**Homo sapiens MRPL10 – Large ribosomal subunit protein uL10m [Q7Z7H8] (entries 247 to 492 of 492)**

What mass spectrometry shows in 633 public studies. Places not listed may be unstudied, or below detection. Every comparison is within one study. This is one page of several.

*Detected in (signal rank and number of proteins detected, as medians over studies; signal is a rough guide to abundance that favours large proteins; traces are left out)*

intestinal organoid monolayers (Homo sapiens with microbial community)  no. 3300 of 6300 (1 study)
iPSC-derived dopaminergic neurons  no. 3900 of 8800 (1 study)
Mono-Mac-6 cells  no. 3200 of 6000 (1 study)
skin fibroblasts  no. 3600 of 7300 (2 studies, 2800 to 4400)
SKM-1 cells  no. 3300 of 6000 (1 study)
LS174T cells  no. 3300 of 6000 (1 study)
HUVEC  no. 3600 of 7500 (4 studies, 3100 to 5000)
iPSC-derived myoblasts  no. 3200 of 5700 (1 study)
HFFF-TERT fibroblasts (Homo sapiens with Human betaherpesvirus 5)  no. 3700 of 7800 (1 study)
colon  no. 3200 of 5600 (2 studies, 2900 to 3500)
MM6 cells  no. 3300 of 5900 (1 study)
OCI-AML5 cells  no. 3200 of 5900 (1 study)
NB4 cells  no. 3300 of 6000 (1 study)
A549-ACE2 cells (Homo sapiens with Severe acute respiratory syndrome-related coronavirus)  no. 3200 of 5700 (1 study)
DKFZ-BT66 cells  no. 3200 of 5700 (1 study)
UT-7 cells  no. 3300 of 5900 (1 study)
SD-1 cells  no. 3200 of 5700 (1 study)
K029A cells  no. 3500 of 6600 (1 study)
BT-20 cells  no. 3300 of 6000 (2 studies, 2600 to 4000)
stem cell-derived cerebral organoids  no. 3200 of 5600 (1 study)
pancreatic cancer cells  no. 3300 of 5900 (2 studies, 2000 to 4600)
Kasumi-1 cells  no. 3100 of 5000 (2 studies, 2700 to 3400)
UM-UC-3 cells  no. 2800 of 4100 (2 studies, 2100 to 3500)
frontal cortex  no. 3100 of 5100 (2 studies, 2200 to 4000)
craniopharyngioma  no. 3200 of 5300 (1 study)
double-positive cells  no. 3300 of 5800 (1 study)
RS4;11 cells  no. 3300 of 5800 (1 study)
thyroid gland  no. 2800 of 4000 (1 study)
cervical squamous cell carcinoma cells  no. 3500 of 6300 (1 study)
pericytes  no. 3500 of 6500 (1 study)
hepatocytes  no. 3200 of 5100 (3 studies, 2000 to 3400)
DU145 cells  no. 3500 of 6200 (2 studies, 2700 to 4300)
renal proximal tubular epithelial cells  no. 3500 of 6400 (1 study)
renal proximal tubular epithelial cells (Homo sapiens with BK polyomavirus)  no. 3500 of 6400 (1 study)
kidney tubulointerstitium  no. 3600 of 6800 (1 study)
EOL-1 cells  no. 3400 of 5900 (1 study)
anterior lens capsule  no. 3300 of 5500 (1 study)
iPSC-derived microglia  no. 3600 of 6700 (2 studies, 2800 to 4500)
Calu-3 cells (Homo sapiens with Severe acute respiratory syndrome coronavirus 2)  no. 3900 of 7400 (4 studies, 2200 to 4600)
neurons  no. 3400 of 5800 (1 study)
GAMG cells  no. 3800 of 7000 (2 studies, 3200 to 4300)
kidney tubular epithelial cells  no. 4300 of 9200 (1 study)
A549 cells (Homo sapiens with Simian adenovirus Y25 with Severe acute respiratory syndrome coronavirus 2)  no. 3600 of 6400 (1 study)
thoracic aorta  no. 3700 of 6800 (1 study)
OECM-1 cells  no. 3700 of 6700 (1 study)
LS180 cells  no. 4700 of 11000 (1 study)
IMR-90 cells  no. 3900 of 7500 (1 study)
SNU-C5 cells (Homo sapiens with Escherichia coli)  no. 4300 of 9100 (1 study)
liver sinusoidal endothelial cells  no. 3800 of 6800 (1 study)
Caco-2 cells  no. 3500 of 6000 (4 studies, 2700 to 5000)
glioma stem cells  no. 4200 of 8500 (2 studies, 3900 to 4500)
AGS cells  no. 3300 of 5300 (3 studies, 3300 to 3400)
Jurkat cells  no. 4000 of 7500 (6 studies, 2900 to 4900)
OCI-AML2 cells  no. 3300 of 5200 (2 studies, 3000 to 3700)
myocardium  no. 3600 of 6000 (1 study)
brain microvascular endothelial cells  no. 3700 of 6500 (2 studies)
embryoid bodies  no. 3200 of 4700 (1 study)
MDA-MB-468 cells  no. 3800 of 6700 (3 studies, 2000 to 5700)
patient-derived tumoroids  no. 3800 of 6600 (1 study)
HFFF-TERT fibroblasts  no. 3900 of 6900 (2 studies, 2800 to 5000)
ERα-CALUX cells  no. 3200 of 4700 (1 study)
HCT-15 cells  no. 3400 of 5400 (1 study)
Hs 578T cells  no. 3600 of 5800 (1 study)
PNT1A cells  no. 3400 of 5300 (1 study)
SNU-C5 cells  no. 4200 of 8000 (1 study)
breast  no. 3600 of 5900 (1 study)
A375 cells  no. 3700 of 6200 (9 studies, middle half 3600 to 4200)
A-498 cells  no. 4100 of 7400 (1 study)
Calu-3 cells  no. 4100 of 7400 (2 studies, 3800 to 4300)
skin organoid epidermis  no. 4000 of 7100 (1 study)
DKFZ-BT40 cells  no. 3600 of 5600 (1 study)
U1 cells (Homo sapiens with Human immunodeficiency virus 1)  no. 3800 of 6400 (1 study)
dermal fibroblasts  no. 3700 of 6200 (4 studies, 2100 to 4500)
RKO cells  no. 4100 of 7300 (3 studies, 1400 to 4700)
HFFF-TERT fibroblasts (Homo sapiens with Vaccinia virus)  no. 4000 of 6900 (2 studies, 2900 to 5100)
RCC4 cells  no. 3800 of 6300 (1 study)
iPSC-derived cardiac cells  no. 4000 of 6800 (1 study)
tumor pericytes  no. 3600 of 5600 (1 study)
pericytes (Homo sapiens with Human immunodeficiency virus 1 with Severe acute respiratory syndrome coronavirus 2)  no. 3900 of 6500 (1 study)
lung endothelial cells  no. 4500 of 8500 (1 study)
WM239A cells  no. 4100 of 7200 (1 study)
NALM-6 cells  no. 4400 of 8100 (1 study)
LM2 cells  no. 4100 of 7100 (1 study)
OCI-AML3 cells  no. 3800 of 6000 (1 study)
MEL202 R625G-DEG cells  no. 4300 of 7900 (1 study)
U-937 cells  no. 3800 of 5800 (3 studies, 2600 to 4000)
iPSC-derived midbrain dopaminergic neurons  no. 4100 of 6800 (2 studies, 4000 to 4200)
liver  no. 3600 of 5300 (3 studies, 2800 to 4100)
ovarian tumor  no. 4200 of 7300 (3 studies, 2400 to 4300)
pericytes (Homo sapiens with Severe acute respiratory syndrome coronavirus 2)  no. 4000 of 6500 (1 study)
LNCaP AI cells  no. 4100 of 6700 (1 study)
T-ALL cells  no. 4400 of 7500 (1 study)
U-87 MG cells  no. 4300 of 7400 (3 studies, 1700 to 5500)
HFFF2 cells (Homo sapiens with Human betaherpesvirus 5)  no. 4200 of 6800 (1 study)
COR-L24 cells  no. 4700 of 8500 (1 study)
valve interstitial cells  no. 4400 of 7600 (1 study)
cancer cell lines  no. 4300 of 7300 (1 study)
TT cells  no. 4600 of 8100 (1 study)
exocrine pancreas  no. 4200 of 6700 (1 study)
Huh7 cells (Homo sapiens with SARS coronavirus)  no. 4100 of 6500 (1 study)
HFFF2 cells  no. 4200 of 6700 (1 study)
cultured adipocytes  no. 4000 of 6000 (1 study)
brain endothelial cells  no. 4800 of 8500 (1 study)
kidney endothelial cells  no. 4800 of 8500 (1 study)
HUVEC-CS cells  no. 4100 of 5900 (1 study)
lung  no. 5200 of 9800 (2 studies, 3800 to 6700)
giant cell tumor of bone cells  no. 4400 of 7000 (1 study)
NCI-H929 cells  no. 4900 of 8500 (1 study)
EBC-1 cells  no. 4500 of 7100 (1 study)
HPAC cells  no. 4200 of 6100 (1 study)
placenta barrier model  no. 4600 of 7200 (1 study)
aortic endothelial cells  no. 5000 of 8600 (1 study)
retinal pigment epithelium  no. 4600 of 7100 (1 study)
cardiac endothelial cells  no. 5000 of 8400 (1 study)
medulloblastoma  no. 5000 of 8200 (1 study)
iPSC-derived astrocytes  no. 4600 of 6900 (3 studies, 3500 to 4700)
OCI-Ly1 cells  no. 4900 of 7900 (1 study)
hESC-derived organoids  no. 4700 of 7200 (1 study)
medulloblastoma tumor  no. 5100 of 8300 (1 study)
osteosarcoma cells  no. 4700 of 7100 (1 study)
articular chondrocytes  no. 4700 of 7200 (1 study)
1321N1 cells  no. 5800 of 11000 (1 study)
liver endothelial cells  no. 5200 of 8400 (1 study)
TIG-3 cells  no. 4600 of 6700 (1 study)
peripheral blood mononuclear cells  no. 4600 of 6600 (1 study)
THP-1 macrophages (Homo sapiens with Vaccinia virus)  no. 4800 of 7200 (1 study)
blood outgrowth endothelial cells  no. 5200 of 8300 (1 study)
MCF7 and T47D cells  no. 4900 of 7400 (1 study)
bone marrow mesenchymal stem cells  no. 4900 of 7100 (1 study)
iPSC-derived neural cells  no. 5400 of 8300 (1 study)
ARPE-19 cells  no. 5500 of 8300 (1 study)
Mast97 cells  no. 5600 of 8700 (1 study)
MAST109 cells  no. 5700 of 8700 (1 study)
SK-MEL-28 cells  no. 6600 of 11000 (1 study)
JJN-3 cells  no. 5800 of 8400 (1 study)
KCNR cells  no. 6000 of 8700 (1 study)
head and neck squamous cell carcinoma tumor  no. 6400 of 9200 (1 study)

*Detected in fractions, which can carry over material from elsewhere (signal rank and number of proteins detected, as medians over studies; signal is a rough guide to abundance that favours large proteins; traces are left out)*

HEK293T cells, mitoribosomes  no. 67 of 580 (1 study)
HCT116 cells, mitochondria  no. 270 of 2700 (1 study)
SH-SY5Y cells, mitochondria  no. 390 of 3000 (1 study)
HEK293T cells, mitochondria  no. 420 of 2800 (3 studies, 210 to 460)
HEK293 cells, mitochondria  no. 450 of 3100 (6 studies, 180 to 1400)
mammary epithelial cells, ribosomes  no. 250 of 880 (1 study)
HEK293 cells, polysome fractions 9-10  no. 490 of 2900 (1 study)
U2OS cells, mitochondria  no. 430 of 2100 (1 study)
K562 cells, mitochondria soluble fraction  no. 450 of 2200 (1 study)
HepG2 cells, mitochondria  no. 480 of 1700 (1 study)
SK-N-AS cells, plasma membrane  no. 790 of 4400 (1 study)
umbilical vein endothelial cells, mitochondria  no. 730 of 2900 (1 study)
U2OS cells, mitochondria-enriched membranes  no. 860 of 3900 (1 study)
K562 cells, mitochondria  no. 850 of 3100 (1 study)
AMO-1 cells, cell surface  no. 900 of 3400 (1 study)
HEK293 cells, nucleoplasm  no. 1000 of 4000 (1 study)
HEK293F cells, microsomes  no. 970 of 3500 (1 study)
SK-N-BE(2)-C cells, plasma membrane  no. 1400 of 4900 (1 study)
glioblastoma cells, mitochondria-associated membranes  no. 2100 of 7500 (1 study)
engineered vascular tissue, ECM-enriched extract (guanidine)  no. 2200 of 7800 (1 study)

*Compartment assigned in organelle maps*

mitochondrion  U2OS cells, Flp-In 293 cells, MRC-5 cells, fibroblasts, HFFF2 cells, liver, HEK293 cells, SGBS adipocytes, THP-1 cells, iPSC-CMs, A549 cells

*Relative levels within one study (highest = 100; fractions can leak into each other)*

autonomic ganglia cancer cell lines 100, biliary tract cancer cell lines 55, liver cancer cell lines 50, esophagus cancer cell lines 47, down to haematopoietic and lymphoid cancer cell lines 29
HL-60 cells 100, PL-21 cells 61, PLB-985 cells 60, ME-1 cells 55, down to U-937 cells 26
SK-MEL-1 cells 100, SK-MEL-3 cells 66, SH-4 cells 49, G-361 cells 46, down to RPMI-7951 cells 26
NUGC cells 100, MKN cells 61, HFE cells 37
SK-N-AS cells 100, HEK293T cells 77, CAL-33 cells 55, Jurkat cells 40
HuH-1 cells 100, HLF cells 94, HLE cells 89, HepG2 cells 88, down to SNU-387 cells 47
HuH-1 cells 100, HLF cells 93, HLE cells 88, HepG2 cells 87, down to SNU-387 cells 47
OVSAHO cells 100, CaOV3 cells 86, SK-OV-3 cells 72, JHOC-5 cells 69, down to IGROV1 cells 44
fractions of MDA-MB-231 cells: motile vesicles 100, blebbisomes 49, large extracellular vesicles 11, small extracellular vesicles 1

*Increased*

human A549 lung adenocarcinoma cells pre-treated with interferon alpha; RTCB knockout vs non-targeting control, both pre-treated with interferon alpha: 2.2x (n=4)
primary B cells isolated from human peripheral blood and cultured; EBV infection (4 days) vs uninfected: 1.6x (n=3)
primary B cells isolated from human peripheral blood and cultured; EBV infection (7 days) vs uninfected: 1.7x (n=3)
primary B cells isolated from human peripheral blood and cultured; EBV infection (14 days) vs uninfected: 1.7x (n=3)
primary B cells isolated from human peripheral blood and cultured; EBV infection (28 days) vs uninfected: 1.5x (n=3)
surgically resected breast tissue from patients with triple-negative breast cancer; triple-negative breast tumor vs matched adjacent non-tumor tissue: 1.6x (n=9)
brain microvessels isolated from post-mortem human cortex; development group (neonates and infants) vs children and adults: 2.8x (n=10)
adipocytes differentiated in culture from stromal vascular fraction cells of human subcutaneous adipose tissue; rosiglitazone vs solvent control: 4.5x (n=7)
human DU145 prostate cancer cells; menadione vs untreated: 1.6x (n=4)
human IMR-32 neuroblastoma cells stably transduced with shRNA lentivirus; PHLDA1 silencing vs control shRNA: 1.6x (n=5)
proliferative early-passage human IMR90 lung fibroblasts; Inflachromene (5 days) vs untreated: 1.7x (n=3)
human iPSC-derived cardiomyocytes; day 60 vs day 5 of maturation, wild type: 2.9x (n=3)
human iPSC-derived cardiomyocytes; day 60 vs day 5 of maturation, cTnC D65A mutant: 3.6x (n=3)
human induced pluripotent stem cells differentiated into keratinocytes in culture; passage 0 vs day 17 of differentiation: 2.1x (n=5)
human NGN3-inducible iPSC-derived neurons (NGN3m line) differentiated in culture; day 5 vs day 3 of doxycycline-induced NGN3 differentiation: 1.5x (n=3)
human Ff-I01 iPSCs differentiated into hepatocyte-like cells in 2D culture; day 17 of differentiation vs day 0 iPSCs: 1.8x (n=2)
human K562 chronic myeloid leukemia cells and their imatinib-resistant derivative ImR; imatinib-resistant ImR vs parental K562, both drug-free: 1.4x (n=4)
liver tissue from patients with hepatocellular carcinoma; hepatocellular carcinoma tumor vs adjacent non-tumor tissue: 2.2x (n=124)
human MM.1S multiple myeloma cells; E14 (1 µM, 18 h) vs DMSO: 1.6x (n=4)
human OE33 oesophageal adenocarcinoma cells; radioresistant OE33R vs parental radiosensitive OE33P: 1.6x (n=4)
formalin-fixed paraffin-embedded pancreas tissue from people; acinar cell carcinoma vs normal: 1.8x (n=9)
pancreatic cells differentiated in vitro from human embryonic stem cell line HUES8; day 59 duct-like organoids vs day 13 pancreatic progenitors: 1.5x (n=3)
human PaTu-8902 pancreatic cancer cells; 500 nM brequinar (7 days) vs DMSO: 1.3x (n=3)
human SH-SY5Y neuroblastoma cells; FT671 vs DMSO, undifferentiated: 1.5x (n=3)
human SH-SY5Y neuroblastoma cells; retinoic acid in 10% FBS for 6 days vs undifferentiated: 2.4x (n=3)
PMA-differentiated human THP-1 macrophages; MVA infection (12 h) vs mock-infected (12 h): 1.5x (n=2)
PMA-differentiated human THP-1 macrophages; MVA infection with cytosine arabinoside (12 h) vs mock-infected (12 h): 1.5x (n=2)

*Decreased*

differentiated polarized monolayers of human ARPE-19 cells; LPS (24 h) vs untreated: 1.4x (n=3)
human cerebral organoids derived from stem cells; day 25 vs day 0 of differentiation: 1.4x (n=4)
human cerebral organoids derived from stem cells; day 43 vs day 0 of differentiation: 1.7x (n=4)
human cerebral organoids derived from stem cells; day 70 vs day 0 of differentiation: 1.9x (n=4)
human cerebral organoids derived from stem cells; day 120 vs day 0 of differentiation: 2.1x (n=4)
human CRL-1620 brain cancer cells; Plasmax vs DMEM culture medium: quantified only in DMEM (n=3)
human CRL-1620 brain cancer cells; Plasmax vs EMEM culture medium: quantified only in EMEM (n=3)
mitochondria isolated from cultured human cells; STOML2 knockout vs wild type: 2.4x (n=3)
normal human dermal fibroblasts cultured in vitro; conversion into adipocyte-like cells vs non-converted fibroblasts: 2.5x (n=6)
microdissected parenchymal regions of pancreas from pancreatic ductal adenocarcinoma patients; neoplastic parenchyma vs histologically healthy acinar parenchyma: 5.8x (n=9)
human HEK293 cells; COX6B1 knockout vs wild type: 1.7x (n=3)
human HEK293 cells; ATP5F1B knockout vs wild type: 1.6x (n=3)
human HEK293T cells; chronic heat stress 39 °C for 4 days vs 37 °C, Hsp90α knockout: 1.9x (n=3)
human HEK293T cells; chronic heat stress 39 °C for 4 days vs 37 °C, Hsp90β knockout: 1.7x (n=3)
human hTERT RPE-1 retinal pigment epithelial cells; ionizing radiation-induced senescence vs proliferating cells: 1.7x (n=4)
H9 human embryonic stem cells differentiating into induced neurons by NGN2 induction; day 8 vs day 0 of neuronal differentiation: 1.4x (n=2)
H9 human embryonic stem cells differentiating into induced neurons by NGN2 induction; day 10 vs day 0 of neuronal differentiation: 1.9x (n=2)
human KOLF2.1J iPSCs differentiated into neurons in culture; day 28 of neuronal differentiation vs undifferentiated iPSCs: 1.7x (n=5)
human K029A melanoma cells; chronic BRAF-inhibitor resistant vs parental, both DMSO-treated: 1.3x (n=3)
human KGN granulosa tumor cells; PUM2 siRNA vs non-targeting siRNA: 2.6x (n=3)
human MCF10A cells; TGF-β1 (10 days) vs untreated: 1.5x (n=2)
human MCF7 breast cancer cells; long-term estrogen-deprived (LTED) vs parental, both serum-starved and unstimulated: 1.5x (n=3)
human MCF7 breast cancer cells; long-term estrogen-deprived (LTED) cells in their own estrogen-free medium vs parental cells in normal medium: 1.6x (n=3)
human MDA-MB-231 triple-negative breast cancer cells; TR-57 (150 nM, 48 h) vs DMSO vehicle: 2.7x (n=11)
in vitro differentiated human SGBS adipocytes; 10 µM TBBPA vs DMSO (8 days): 1.8x (n=4)

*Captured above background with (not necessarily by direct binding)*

immunoprecipitates from human HCT116 colon carcinoma cells; anti-p62 immunoprecipitation vs IgG control, parental cells with DMSO: quantified only in WT p62 DMSO (n=4)
immunoprecipitates from human HCT116 colon carcinoma cells; anti-p62 immunoprecipitation vs IgG control, parental cells with bafilomycin A1: quantified only in WT p62 BafA1 (n=4)
immunoprecipitates from human HCT116 colon carcinoma cells; anti-p62 immunoprecipitation vs IgG control, trisomy 13 cells with bafilomycin A1: quantified only in 13/3 p62 BafA1 (n=4)
poly(A) RNA-bound proteins from mitochondria isolated from 4-thiouridine-labelled human HEK293e cells; UV crosslinked vs non-crosslinked: quantified only in crosslinked (n=3)
streptavidin pull-downs of biotin-labelled proteins from human HEK293 cells expressing mitochondrial matrix-targeted APEX2; MTS-APEX2 labelling pull-down vs negative control: 22x (n=3)
antibody-guided proximity-labeling pull-downs from human HEK293T cells; anti-SSBP1 antibody vs control IgG: quantified only in SSBP1 antibody (n=3)
antibody-guided proximity-labeling pull-downs from human HEK293T cells; anti-TOMM20 antibody vs control IgG: 16x (n=3)
anti-FLAG pull-downs from human HEK293T cells; NDUFAB1-FLAG pull-down vs wild-type control pull-down: 3.4x (n=3)
anti-FLAG pull-downs from mitochondria of human HEK293T Flp-In T-REx cells; GTPBP5::FLAG pull-down vs control HEK293T FLAG pull-down: quantified only in GTPBP5::FLAG bait (n=2)
Strep-Tactin pull-downs from human HEK293T cell lysate; H1.2 pull-down vs empty beads: 38x (n=3)
streptavidin pull-downs of APEX2-biotinylated proteins from human HEK293T cells; lysosomal APEX2 (LAMP1) vs cytosolic APEX2 (NES): 4.2x (n=3)
Af1521 macrodomain pull-downs from human HEK293T cells expressing YFP-PARP14 vs empty control-bead pull-downs from human HEK293T cells expressing YFP-PARP14; Af1521 beads vs empty beads, with macrodomain 1 mutant PARP14 expressed: 2.1x (n=5, technical repeats)
APEX proximity-labelling pull-downs from human HEK293T cells; APEX-p62 pull-down vs APEX alone: 2x (n=5)
anti-FLAG pull-downs from human HEK293T cells; Flag-YTHDC1 pull-down vs empty vector pull-down: 3.5x (n=3)
anti-FLAG pull-downs from human Huh7 cells expressing FLAG-tagged dengue virus envelope protein; wild-type envelope pull-down vs control pull-down: quantified only in Huh7 WT E (n=3)
StcE E447D mucin pull-downs from human K562 leukemia cell lysate vs human K562 leukemia cell lysate; StcE E447D pull-down vs unenriched lysate: 6.8x (n=3)
anti-EVI1 immunoprecipitates from nuclear lysates of human MUTZ3 cells vs IgG control immunoprecipitates from nuclear lysates of human MUTZ3 cells; EVI1 IP vs IgG IP, in 4x PLDLS cells: quantified only in EVI1 IP PLDLS (n=3)
streptavidin pull-downs from human cells with doxycycline-induced NRAS Q61R expression after 14 days of senescence induction; 673A-MA probe pull-down vs DMSO no-probe control: 5.9x (n=4)

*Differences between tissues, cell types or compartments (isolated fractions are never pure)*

Homo sapiens CD4+ T cells; membrane/organelle fraction vs cytosol, resting cells: 6.8x higher (n=3)
Homo sapiens; cultured fibroblasts vs cultured keratinocytes: 5.4x lower (n=5)
Homo sapiens; HCT116 vs HCT15 cells, both with BSA vehicle: 1.7x higher (n=6)
Homo sapiens; KURAMOCHI vs OVSAHO cells: 1.9x lower (n=6)
Homo sapiens; KURAMOCHI vs CAOV3 cells: 1.6x lower (n=6)
extracellular vesicles from human MDA-MB-231 breast cancer cells; MoVes vs small EVs: 100x higher (n=3)
human neural stem cells; nucleus vs whole cell input: 2x lower (n=4)
Homo sapiens; islets vs exocrine tissue, non-pregnant: 1.6x higher (n=6)

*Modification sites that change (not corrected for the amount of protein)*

Y53 phosphorylation (Q7Z7H8): human BL-2 Burkitt lymphoma cells; 30 min anti-IgM stimulation vs unstimulated, both with DMSO solvent: 2x higher (n=2)